== PEBP1, Phosphatidylethanolamine-binding protein 1, Canis lupus ==

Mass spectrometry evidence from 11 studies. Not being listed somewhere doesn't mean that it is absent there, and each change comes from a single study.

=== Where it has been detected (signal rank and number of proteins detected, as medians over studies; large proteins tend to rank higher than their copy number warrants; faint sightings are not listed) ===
SI-6 cells (Canis lupus familiaris with Influenza A virus); rank 73 of 1300 (1 study)
MDCK cells (Canis lupus familiaris with Influenza A virus); rank 85 of 1300 (1 study)
mammary gland stroma; rank 40 of 160 (1 study)
cerebrospinal fluid; rank 120 of 1000 (1 study)
MDCK cells; rank 140 of 740 (1 study)
endothelial colony-forming cells; rank 700 of 7200 (1 study)
mammary tumor; rank 740 of 2000 (1 study)

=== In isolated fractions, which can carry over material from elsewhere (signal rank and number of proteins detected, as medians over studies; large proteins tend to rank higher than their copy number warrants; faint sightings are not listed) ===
dog uterine stromal cells, extracellular vesicles; rank 140 of 2200 (1 study)
proximal colon, mucus; rank 180 of 3200 (1 study)
cecum, mucus; rank 170 of 2700 (1 study)
jejunum, mucus; rank 220 of 3500 (1 study)
distal colon, mucus; rank 220 of 3600 (1 study)
ileum, mucus; rank 210 of 3100 (1 study)
MDCK cells, extracellular vesicles; rank 94 of 570 (1 study)
duodenum, mucus; rank 260 of 3300 (1 study)
cerebrospinal fluid, depleted of abundant proteins; rank 150 of 1100 (1 study)
cerebrospinal fluid, extracellular vesicles; rank 160 of 1300 (1 study)
adipose-derived mesenchymal stem cells, culture medium; rank 160 of 770 (1 study)
cerebrospinal fluid, SEC fraction 4; rank 300 of 1100 (1 study)

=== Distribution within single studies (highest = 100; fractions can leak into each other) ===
fractions of cerebrospinal fluid: whole 100, depleted of abundant proteins 59, extracellular vesicles 53, SEC fraction 4 8, down to SEC fraction 5 2

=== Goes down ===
48 h vs 14 h conditioning [conditioned medium of bone marrow-derived mesenchymal stem cells from a healthy adult dog]: quantified only in 14 h (n=3, technical repeats)

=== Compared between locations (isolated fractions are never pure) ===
SEC fraction 3 vs SEC fraction 5 [pooled cerebrospinal fluid from dogs]: 12x higher (n=3)